# Polygalacturonase (LOC107942382) in Gossypium hirsutum [A0A1U8MXF7]

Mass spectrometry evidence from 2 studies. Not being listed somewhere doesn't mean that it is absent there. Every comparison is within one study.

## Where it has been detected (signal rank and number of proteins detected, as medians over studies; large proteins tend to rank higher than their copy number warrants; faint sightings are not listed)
• mature pollen | #1 of 4400 (1 study)
• pollen | #1 of 810 (1 study)
• pollen, binucleate microspore stage | #3 of 4500 (1 study)
• anther | #400 of 3100 (1 study)
• leaf | #890 of 3000 (1 study)